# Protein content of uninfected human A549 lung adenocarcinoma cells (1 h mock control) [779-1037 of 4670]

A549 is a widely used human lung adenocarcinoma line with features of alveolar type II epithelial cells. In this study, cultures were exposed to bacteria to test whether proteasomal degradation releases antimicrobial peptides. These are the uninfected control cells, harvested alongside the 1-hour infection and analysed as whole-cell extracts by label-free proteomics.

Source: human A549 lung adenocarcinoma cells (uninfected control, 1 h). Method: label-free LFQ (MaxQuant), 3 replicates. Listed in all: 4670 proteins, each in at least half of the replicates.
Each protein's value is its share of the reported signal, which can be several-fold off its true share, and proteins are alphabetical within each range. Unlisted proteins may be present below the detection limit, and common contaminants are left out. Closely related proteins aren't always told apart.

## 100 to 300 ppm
ABCF1 [Q8NE71]
ABCF2 [Q9UG63]
ACAT2 [Q9BWD1]
ACIN1 [Q9UKV3]
ACOT7 [O00154]
ACOT9 [Q9Y305]
AGFG1 [P52594]
AGR2 [O95994]
ALDH9A1 [P49189]
ANXA7 [P20073]
AP1G1 [O43747]
AP1M1 [Q9BXS5]
AP2M1 [Q96CW1]
AP3B1 [O00203]
AP3D1 [O14617]
API5 [Q9BZZ5]
ARPC4 [P59998]
ATP5PO [P48047]
ATP6V1B2 [P21281]
BASP1 [P80723]
BAZ1B [Q9UIG0]
BCAT2 [O15382]
BRIX1 [Q8TDN6]
BSG [P35613]
BZW1 [Q7L1Q6]
CALD1 [Q05682]
CAPRIN1 [Q14444]
CARS1 [P49589]
CAT [P04040]
CBX5 [P45973]
CCDC47 [Q96A33]
CCS [O14618]
CDC37 [Q16543]
CEBPZ [Q03701]
CHCHD3 [Q9NX63]
CLPTM1 [O96005]
CLPX [O76031]
CNN3 [Q15417]
CNOT1 [A5YKK6]
CNP [P09543]
CORO1B [Q9BR76]
CPSF7 [Q8N684]
CYB5A [P00167]
CYB5R3 [P00387]
CYC1 [P08574]
CYFIP1 [Q7L576]
CYRIB [Q9NUQ9]
DARS2 [Q6PI48]
DBN1 [Q16643]
DCTN2 [Q13561]
DDT/DDTL [P30046]
DDX18 [Q9NVP1]
DDX19A [Q9NUU7]
DDX27 [Q96GQ7]
DDX39A [O00148]
DEK [P35659]
DKC1 [O60832]
DNAJB1 [P25685]
DNAJC7 [Q99615]
DSP [P15924]
DYNC1I2 [Q13409]
DYNC1LI1 [Q9Y6G9]
ECPAS [Q5VYK3]
EDC4 [Q6P2E9]
EIF2AK2 [P19525]
EIF3G [O75821]
EIF3H [O15372]
EIF4B [P23588]
EIF5 [P55010]
ELAC2 [Q9BQ52]
ELOB [Q15370]
ELOC [Q15369]
EMC1 [Q8N766]
EML4 [Q9HC35]
ENO2 [P09104]
ERGIC1 [Q969X5]
ERP44 [Q9BS26]
ESD [P10768]
EWSR1 [Q01844]
FAF2 [Q96CS3]
FAM120A [Q9NZB2]
FAM50A [Q14320]
FAU [P62861]
FDPS [P14324]
FERMT2 [Q96AC1]
FLII [Q13045]
FLOT1 [O75955]
FLOT2 [Q14254]
FTSJ3 [Q8IY81]
FUBP3 [Q96I24]
GDI1 [P31150]
GEMIN5 [Q8TEQ6]
GFM1 [Q96RP9]
GLG1 [Q92896]
GLO1 [Q04760]
GLS [O94925]
GNB2 [P62879]
GNL3 [Q9BVP2]
GPRC5A [Q8NFJ5]
GSN [P06396]
H1-2 [P16403]
H1-5 [P16401]
HCFC1 [P51610]
HK1 [P19367]
HM13 [Q8TCT9]
HMGB2 [P26583]
HMGB3 [O15347]
HMGCS1 [Q01581]
HMOX1 [P09601]
HNRNPH2 [P55795]
HSD17B11 [Q8NBQ5]
HSD17B12 [Q53GQ0]
HSP90AB4P [Q58FF6]
IDH3B [O43837]
IGF2BP3 [O00425]
IGF2R [P11717]
IPO9 [Q96P70]
ITGAV [P06756]
ITPA [Q9BY32]
KHDRBS1 [Q07666]
KPNA4 [O00629]
LARP1 [Q6PKG0]
LETM1 [O95202]
LGALS3 [P17931]
LMAN1 [P49257]
LMAN2 [Q12907]
LRRC47 [Q8N1G4]
LRRFIP1 [Q32MZ4]
LUC7L2 [Q9Y383]
MAPK1 [P28482]
MARCKS [P29966]
METAP2 [P50579]
MLEC [Q14165]
MPST [P25325]
MRPL13 [Q9BYD1]
MTDH [Q86UE4]
MYH14 [Q7Z406]
MYO1E [Q12965]
NANS [Q9NR45]
NAP1L4 [Q99733]
NAT10 [Q9H0A0]
NCBP1 [Q09161]
NCEH1 [Q6PIU2]
NCKAP1 [Q9Y2A7]
NDUFA9 [Q16795]
NDUFS2 [O75306]
NDUFV1 [P49821]
NIBAN2 [Q96TA1]
NIT2 [Q9NQR4]
NLRP2 [Q9NX02]
NNMT [P40261]
NOLC1 [Q14978]
NOMO3/NOMO2/NOMO1 [P69849]
NPLOC4 [Q8TAT6]
NRDC [O43847]
NUP155 [O75694]
NUP205 [Q92621]
NUTF2 [P61970]
OAT [P04181]
OTUB1 [Q96FW1]
PDCD6 [O75340]
PES1 [O00541]
PEX11B [O96011]
PLOD2 [O00469]
PNN [Q9H307]
PNPT1 [Q8TCS8]
POLR2B [P30876]
PPME1 [Q9Y570]
PPP2R2A [P63151]
PREP [P48147]
PSMB4 [P28070]
PSMB6 [P28072]
PSMB7 [Q99436]
PSMD12 [O00232]
PSMD14 [O00487]
PSMD6 [Q15008]
PSME3 [P61289]
PTMA [P06454]
PUM3 [Q15397]
PYGL [P06737]
RAB14 [P61106]
RAB1B [Q9H0U4]
RAD50 [Q92878]
RALY [Q9UKM9]
RANGAP1 [P46060]
RBM25 [P49756]
RBM39 [Q14498]
RBM4 [Q9BWF3]
RCC1 [P18754]
RCC2 [Q9P258]
RPL34 [P49207]
RPL38 [P63173]
RPS15 [P62841]
RPS6KA3 [P51812]
S100A4 [P26447]
SARS1 [P49591]
SEC13 [P55735]
SEC23IP [Q9Y6Y8]
SEC24C [P53992]
SEC31A [O94979]
SEPTIN11 [Q9NVA2]
SF1 [Q15637]
SF3A3 [Q12874]
SHTN1 [A0MZ66]
SLC12A2 [P55011]
SLC27A2 [O14975]
SLIRP [Q9GZT3]
SMARCC2 [Q8TAQ2]
SMU1 [Q2TAY7]
SNRPD2 [P62316]
SNX1 [Q13596]
SORD [Q00796]
SRM [P19623]
SRP54 [P61011]
SRP68 [Q9UHB9]
SRRT [Q9BXP5]
SRSF2 [Q01130]
SRSF6 [Q13247]
STOM [P27105]
SUCLG1 [P53597]
SUCLG2 [Q96I99]
SULT1A4/SULT1A3 [P0DMN0]
SUPT5H [O00267]
TAF15 [Q92804]
TARDBP [Q13148]
TBC1D4 [O60343]
TBCB [Q99426]
TBRG4 [Q969Z0]
TCEA1 [P23193]
TCERG1 [O14776]
TCOF1 [Q13428]
TECR [Q9NZ01]
TFG [Q92734]
THRAP3 [Q9Y2W1]
TM9SF4 [Q92544]
TMSB4X [P62328]
TNKS1BP1 [Q9C0C2]
TOMM70 [O94826]
TOP2B [Q02880]
TPM1 [P09493]
TPM3 [P06753]
TRAM1 [Q15629]
TRIM16 [O95361]
TSN [Q15631]
TWF2 [Q6IBS0]
U2AF1/U2AF1L4 [Q01081]
UBAP2L [Q14157]
UBE2M [P61081]
UBE2N/UBE2NL [P61088]
UMPS [P11172]
UQCRFS1/UQCRFS1P1 [P47985]
VAPA [Q9P0L0]
VASP [P50552]
VPS13C [Q709C8]
VPS26A [O75436]
XPO7 [Q9UIA9]
YWHAB [P31946]
YWHAG [P61981]
ZC3HAV1 [Q7Z2W4]